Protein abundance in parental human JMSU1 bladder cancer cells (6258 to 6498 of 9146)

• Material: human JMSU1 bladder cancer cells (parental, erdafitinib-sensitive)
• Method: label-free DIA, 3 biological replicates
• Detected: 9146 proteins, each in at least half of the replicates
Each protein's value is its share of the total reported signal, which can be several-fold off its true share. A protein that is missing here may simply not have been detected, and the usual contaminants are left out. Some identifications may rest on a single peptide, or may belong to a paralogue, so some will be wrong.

• E3 ubiquitin-protein ligase RNF168 (RNF168)	34 ppm
• Peptidyl-glycine alpha-amidating monooxygenase (PAM)	34 ppm
• AP-4 complex subunit beta-1 (AP4B1)	34 ppm
• Transforming acidic coiled-coil-containing protein 3 (TACC3)	34 ppm
• Programmed cell death 1 ligand 1 (CD274)	34 ppm
• E3 ubiquitin-protein ligase RNF139 (RNF139)	34 ppm
• Cytochrome c oxidase subunit 7B, mitochondrial (COX7B)	34 ppm
• Dehydrogenase/reductase SDR family member 6 (BDH2)	34 ppm
• B-cell lymphoma/leukemia 10 (BCL10)	34 ppm
• Putative monooxygenase p33MONOX (KIAA1191)	34 ppm
• RILP-like protein 1 (RILPL1)	34 ppm
• DNA replication ATP-dependent helicase/nuclease DNA2 (DNA2)	34 ppm
• Major prion protein (PRNP)	34 ppm
• Peroxisome biogenesis factor 10 (PEX10)	34 ppm
• CAAX prenyl protease 1 homolog (ZMPSTE24)	34 ppm
• Protein phosphatase 1 regulatory subunit 3E (PPP1R3E)	34 ppm
• Rho-related GTP-binding protein RhoC (RHOC)	34 ppm
• Alpha-2-macroglobulin receptor-associated protein (LRPAP1)	34 ppm
• EEF1A lysine methyltransferase 2 (EEF1AKMT2)	34 ppm
• Perilipin-2 (PLIN2)	34 ppm
• Abl interactor 2 (ABI2)	34 ppm
• NAC-alpha domain-containing protein 1 (NACAD)	34 ppm
• Protein O-glucosyltransferase 3 (POGLUT3)	34 ppm
• RalBP1-associated Eps domain-containing protein 1 (REPS1)	34 ppm
• Ral guanine nucleotide dissociation stimulator-like 2 (RGL2)	34 ppm
• Ribonuclease H1 (RNASEH1)	34 ppm
• Transcription factor Sp2 (SP2)	34 ppm
• tRNA (guanine(10)-N(2))-methyltransferase TRMT11 (TRMT11)	34 ppm
• Syntabulin (SYBU)	34 ppm
• Cyclin-dependent kinase 17 (CDK17)	34 ppm
• MAPK regulated corepressor interacting protein 2 (MCRIP2)	34 ppm
• RAB6A-GEF complex partner protein 2 (RGP1)	34 ppm
• U7 snRNA-associated Sm-like protein LSm11 (LSM11)	34 ppm
• Ankyrin repeat domain-containing protein 40 (ANKRD40)	34 ppm
• Transmembrane and coiled-coil domain-containing protein 6 (TMCO6)	34 ppm
• Vacuolar ATPase assembly protein VMA12 (VMA12)	34 ppm
• PAXIP1-associated glutamate-rich protein 1 (PAGR1)	34 ppm
• Xaa-Pro aminopeptidase 3 (XPNPEP3)	34 ppm
• Lymphocyte antigen 75 (LY75)	34 ppm
• Centrosomal protein of 78 kDa (CEP78)	34 ppm
• 6-phosphofructo-2-kinase/fructose-2,6-bisphosphatase 4 (PFKFB4)	34 ppm
• Transcription regulator protein BACH1 (BACH1)	34 ppm
• Sorting nexin-14 (SNX14)	34 ppm
• DNA-binding protein inhibitor ID-3 (ID3)	34 ppm
• Leucine-rich repeat-containing protein 1 (LRRC1)	34 ppm
• Transmembrane protein 51 (TMEM51)	34 ppm
• EF-hand domain-containing protein 1 (EFHC1)	34 ppm
• Stromal cell-derived factor 2-like protein 1 (SDF2L1)	34 ppm
• Vacuolar ATPase assembly protein VMA22 (VMA22)	34 ppm
• Caspase recruitment domain-containing protein 16 (CARD16)	34 ppm
• Nuclear envelope integral membrane protein 2 (NEMP2)	34 ppm
• Endonuclease 8-like 3 (NEIL3)	34 ppm
• Endothelial protein C receptor (PROCR)	34 ppm
• Glia-derived nexin (SERPINE2)	34 ppm
• Malonate--CoA ligase ACSF3, mitochondrial (ACSF3)	34 ppm
• Signal peptidase complex subunit 1 (SPCS1)	34 ppm
• Beta-2-microglobulin (B2M)	34 ppm
• Transcription factor IIIA (GTF3A)	34 ppm
• COP9 signalosome complex subunit 1 (GPS1)	34 ppm
• Cytochrome c oxidase copper chaperone (COX17)	34 ppm
• WD repeat-containing protein 5B (WDR5B)	34 ppm
• Tax1-binding protein 3 (TAX1BP3)	34 ppm
• Ragulator complex protein LAMTOR1 (LAMTOR1)	34 ppm
• PABIR family member 2 (PABIR2)	34 ppm
• RAB11-binding protein RELCH (RELCH)	34 ppm
• AT-rich interactive domain-containing protein 1A (ARID1A)	34 ppm
• Alpha-globin transcription factor CP2 (TFCP2)	34 ppm
• Sec1 family domain-containing protein 2 (SCFD2)	34 ppm
• Ceramide synthase 6 (CERS6)	34 ppm
• Immunoglobulin superfamily member 8 (IGSF8)	34 ppm
• Transcription elongation factor, mitochondrial (TEFM)	34 ppm
• Beta-arrestin-1 (ARRB1)	34 ppm
• Guanidino acid hydrolase, mitochondrial (AGMAT)	33 ppm
• DDB1- and CUL4-associated factor 12 (DCAF12)	33 ppm
• ADP-ribosylation factor-like protein 13B (ARL13B)	33 ppm
• Dr1-associated corepressor (DRAP1)	33 ppm
• Zinc finger protein 143 (ZNF143)	33 ppm
• Phospholipase D1 (PLD1)	33 ppm
• NIF3-like protein 1 (NIF3L1)	33 ppm
• Tetratricopeptide repeat protein 39C (TTC39C)	33 ppm
• EKC/KEOPS complex subunit TP53RK (TP53RK)	33 ppm
• ELAV-like protein 2 (ELAVL2)	33 ppm
• RNA-binding protein 45 (RBM45)	33 ppm
• Neurabin-1 (PPP1R9A)	33 ppm
• Sorting nexin-7 (SNX7)	33 ppm
• DNA polymerase lambda (POLL)	33 ppm
• Zinc finger protein 12 (ZNF12)	33 ppm
• Tapasin-related protein (TAPBPL)	33 ppm
• F-box/WD repeat-containing protein 11 (FBXW11)	33 ppm
• EPM2A-interacting protein 1 (EPM2AIP1)	33 ppm
• Retinol dehydrogenase 13 (RDH13)	33 ppm
• Rho-related GTP-binding protein RhoG (RHOG)	33 ppm
• DALR anticodon-binding domain-containing protein 3 (DALRD3)	33 ppm
• LIM and senescent cell antigen-like-containing domain protein 1 (LIMS1)	33 ppm
• p21-activated protein kinase-interacting protein 1 (PAK1IP1)	33 ppm
• Zinc finger protein 507 (ZNF507)	33 ppm
• [F-actin]-monooxygenase MICAL2 (MICAL2)	33 ppm
• F-BAR and double SH3 domains protein 1 (FCHSD1)	33 ppm
• Zinc finger protein GLI4 (GLI4)	33 ppm
• Ribose-phosphate pyrophosphokinase 1 (PRPS1)	33 ppm
• Zinc finger and SCAN domain-containing protein 31 (ZSCAN31)	33 ppm
• LysM and putative peptidoglycan-binding domain-containing protein 2 (LYSMD2)	33 ppm
• Tyrosine-protein kinase ABL1 (ABL1)	33 ppm
• Ribosome biogenesis protein NSA2 homolog (NSA2)	33 ppm
• UPF0606 protein KIAA1549 (KIAA1549)	33 ppm
• Sulfite oxidase, mitochondrial (SUOX)	33 ppm
• GPI inositol-deacylase (PGAP1)	33 ppm
• Male-specific lethal 1 homolog (MSL1)	33 ppm
• Type-1 angiotensin II receptor-associated protein (AGTRAP)	33 ppm
• Nucleus accumbens-associated protein 2 (NACC2)	33 ppm
• Putative ribosome-binding factor A, mitochondrial (RBFA)	33 ppm
• FK506-binding protein-like (FKBPL)	33 ppm
• Arf-GAP domain and FG repeat-containing protein 2 (AGFG2)	33 ppm
• MAP kinase-interacting serine/threonine-protein kinase 2 (MKNK2)	33 ppm
• Angio-associated migratory cell protein (AAMP)	33 ppm
• Transcription factor E2F3 (E2F3)	33 ppm
• Protein max (MAX)	33 ppm
• Calcium/calmodulin-dependent protein kinase kinase 2 (CAMKK2)	33 ppm
• Signal peptidase complex catalytic subunit SEC11A (SEC11A)	33 ppm
• GTP cyclohydrolase 1 (GCH1)	33 ppm
• NmrA-like family domain-containing protein 1 (NMRAL1)	33 ppm
• Trafficking kinesin-binding protein 1 (TRAK1)	33 ppm
• Platelet endothelial aggregation receptor 1 (PEAR1)	33 ppm
• T-complex protein 11-like protein 1 (TCP11L1)	33 ppm
• Ragulator complex protein LAMTOR2 (LAMTOR2)	33 ppm
• Centrosomal protein 43 (CEP43)	33 ppm
• Sal-like protein 2 (SALL2)	33 ppm
• Mitochondrial nucleoid-associated protein 1 (MTNAP1)	33 ppm
• Zinc finger protein 268 (ZNF268)	33 ppm
• SWI/SNF-related matrix-associated actin-dependent regulator of chromatin subfamily E member 1-related (HMG20B)	33 ppm
• Coiled-coil domain-containing protein 86 (CCDC86)	33 ppm
• Uveal autoantigen with coiled-coil domains and ankyrin repeats (UACA)	33 ppm
• Bromodomain and WD repeat-containing protein 3 (BRWD3)	33 ppm
• Serine/threonine-protein phosphatase 6 regulatory ankyrin repeat subunit B (ANKRD44)	33 ppm
• Probable phospholipid-transporting ATPase IIB (ATP9B)	33 ppm
• Arylamine N-acetyltransferase 1 (NAT1)	33 ppm
• Rho GTPase-activating protein 11A (ARHGAP11A)	33 ppm
• Zinc finger homeobox protein 3 (ZFHX3)	33 ppm
• BAG family molecular chaperone regulator 4 (BAG4)	33 ppm
• Death domain-associated protein 6 (DAXX)	33 ppm
• Zinc finger protein 623 (ZNF623)	33 ppm
• Adenine DNA glycosylase (MUTYH)	33 ppm
• Spliceosome-associated protein CWC27 homolog (CWC27)	33 ppm
• Protein cholesin (CHLSN)	33 ppm
• 2'-5'-oligoadenylate synthase-like protein (OASL)	33 ppm
• SEC14-like protein 2 (SEC14L2)	32 ppm
• Homeobox protein TGIF1 (TGIF1)	32 ppm
• SMC5-SMC6 complex localization factor protein 1 (SLF1)	32 ppm
• Carboxyl-terminal PDZ ligand of neuronal nitric oxide synthase protein (NOS1AP)	32 ppm
• Non-histone chromosomal protein HMG-17 (HMGN2)	32 ppm
• 3-ketoacyl-CoA thiolase, mitochondrial (ACAA2)	32 ppm
• Glycerol kinase (GK/GK3)	32 ppm
• V-type proton ATPase subunit F (ATP6V1F)	32 ppm
• Protein CutA (CUTA)	32 ppm
• Collagen alpha-1(XII) chain (COL12A1)	32 ppm
• General transcription factor IIH subunit 5 (GTF2H5)	32 ppm
• DNA-binding protein RFX2 (RFX2)	32 ppm
• Aryl hydrocarbon receptor nuclear translocator (ARNT)	32 ppm
• Son of sevenless homolog 2 (SOS2)	32 ppm
• Protein ARK2N (ARK2N)	32 ppm
• Podocalyxin (PODXL)	32 ppm
• Cold-inducible RNA-binding protein (CIRBP)	32 ppm
• Histone acetyltransferase p300 (EP300)	32 ppm
• CCAAT/enhancer-binding protein beta (CEBPB)	32 ppm
• Cyclic AMP-responsive element-binding protein 3-like protein 1 (CREB3L1)	32 ppm
• Cell cycle control protein 50A (TMEM30A)	32 ppm
• Frizzled-2 (FZD2)	32 ppm
• Secretory carrier-associated membrane protein 1 (SCAMP1)	32 ppm
• Threonine aspartase 1 (TASP1)	32 ppm
• NFATC2-interacting protein (NFATC2IP)	32 ppm
• Sorting nexin-3 (SNX3)	32 ppm
• Cilia- and flagella-associated protein 20 (CFAP20)	32 ppm
• Testis-expressed protein 2 (TEX2)	32 ppm
• Deoxycytidylate deaminase (DCTD)	32 ppm
• Kelch-like protein 18 (KLHL18)	32 ppm
• 18S rRNA (guanine-N(7))-methyltransferase (BUD23)	32 ppm
• Mortality factor 4-like protein 2 (MORF4L2)	32 ppm
• Calcium/calmodulin-dependent protein kinase kinase 1 (CAMKK1)	32 ppm
• TBC1 domain family member 20 (TBC1D20)	32 ppm
• Tetratricopeptide repeat protein 39B (TTC39B)	32 ppm
• Gamma-tubulin complex component 5 (TUBGCP5)	32 ppm
• Integrin beta-1-binding protein 1 (ITGB1BP1)	32 ppm
• Dipeptidyl peptidase 4 (DPP4)	32 ppm
• Zinc finger and BTB domain-containing protein 7A (ZBTB7A)	32 ppm
• Proteasome assembly chaperone 3 (PSMG3)	32 ppm
• Protein kintoun (DNAAF2)	32 ppm
• Protein FAM185A (FAM185A)	32 ppm
• Putative RNA-binding protein Luc7-like 1 (LUC7L)	32 ppm
• E3 ubiquitin-protein ligase TRIM36 (TRIM36)	32 ppm
• Run domain Beclin-1-interacting and cysteine-rich domain-containing protein (RUBCN)	32 ppm
• Trafficking protein particle complex subunit 5 (TRAPPC5)	32 ppm
• ADP-ribosylation factor-like protein 10 (ARL10)	32 ppm
• Fanconi anemia group F protein (FANCF)	32 ppm
• Receptor expression-enhancing protein 2 (REEP2)	32 ppm
• E3 ubiquitin-protein ligase RNF4 (RNF4)	32 ppm
• Protein FAM184A (FAM184A)	32 ppm
• Large ribosomal subunit protein mL64 (GADD45GIP1)	32 ppm
• Transmembrane protein 184B (TMEM184B)	32 ppm
• Small ribosomal subunit protein mS35 (MRPS35)	32 ppm
• Torsin-3A (TOR3A)	32 ppm
• Surfeit locus protein 6 (SURF6)	32 ppm
• CD99 antigen (CD99)	32 ppm
• Volume-regulated anion channel subunit LRRC8C (LRRC8C)	32 ppm
• Bombesin receptor-activated protein C6orf89 (C6orf89)	32 ppm
• DNA topoisomerase I, mitochondrial (TOP1MT)	32 ppm
• Very-long-chain (3R)-3-hydroxyacyl-CoA dehydratase 2 (HACD2)	32 ppm
• WD repeat-containing protein 53 (WDR53)	32 ppm
• Telomerase Cajal body protein 1 (WRAP53)	32 ppm
• ATR-interacting protein (ATRIP)	32 ppm
• Golgi phosphoprotein 3-like (GOLPH3L)	32 ppm
• 5'-deoxynucleotidase HDDC2 (HDDC2)	31 ppm
• Neurogenic locus notch homolog protein 1 (NOTCH1)	31 ppm
• Pleckstrin homology-like domain family A member 3 (PHLDA3)	31 ppm
• Mitoguardin 1 (MIGA1)	31 ppm
• GTP-binding protein 10 (GTPBP10)	31 ppm
• Enhancer of polycomb homolog 1 (EPC1)	31 ppm
• Zinc finger protein Aiolos (IKZF3)	31 ppm
• TNF receptor-associated factor 6 (TRAF6)	31 ppm
• RNA exonuclease 1 homolog (REXO1)	31 ppm
• Guanine nucleotide-binding protein G(i) subunit alpha-3 (GNAI3)	31 ppm
• Nesprin-3 (SYNE3)	31 ppm
• F-box/WD repeat-containing protein 1A (BTRC)	31 ppm
• Flavin reductase (NADPH) (BLVRB)	31 ppm
• Transcription factor Sp3 (SP3)	31 ppm
• WD repeat-containing protein 47 (WDR47)	31 ppm
• BRCA2 and CDKN1A-interacting protein (BCCIP)	31 ppm
• Ribonuclease P protein subunit p25 (RPP25)	31 ppm
• Serine/threonine-protein kinase Nek3 (NEK3)	31 ppm
• Chloride intracellular channel protein 3 (CLIC3)	31 ppm
• Protein LSM14 homolog B (LSM14B)	31 ppm
• Mitochondrial import inner membrane translocase subunit Tim22 (TIMM22)	31 ppm
• Junction-mediating and -regulatory protein (JMY)	31 ppm
• Microtubule-associated serine/threonine-protein kinase 4 (MAST4)	31 ppm
• DNA polymerase epsilon subunit 2 (POLE2)	31 ppm
• Transmembrane protein 248 (TMEM248)	31 ppm
• Voltage-gated potassium channel subunit beta-2 (KCNAB2)	31 ppm
• Cysteine-rich protein 2 (CRIP2)	31 ppm
• TRPM8 channel-associated factor 2 (TCAF2)	31 ppm
• Choline dehydrogenase, mitochondrial (CHDH)	31 ppm
• Protein SAAL1 (SAAL1)	31 ppm
• Inhibitor of nuclear factor kappa-B kinase subunit alpha (CHUK)	31 ppm